Putative TonB-dependent receptor (PA14_26420) in Pseudomonas aeruginosa

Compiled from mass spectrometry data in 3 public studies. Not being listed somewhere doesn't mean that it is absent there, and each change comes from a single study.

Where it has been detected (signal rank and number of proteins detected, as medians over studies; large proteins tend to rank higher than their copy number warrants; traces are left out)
- pellicle biofilm	no. 710 of 1800 (1 study)

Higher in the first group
- 10 µM calprotectin vs untreated [Pseudomonas aeruginosa PA14 cells grown in metal-replete chemically defined medium]: 3.4× (n=5)
- nutrient-replete growth vs 48 h nitrogen starvation [Pseudomonas aeruginosa UCBPP-PA14 cells in MOPS minimal medium]: 2.1× (n=4)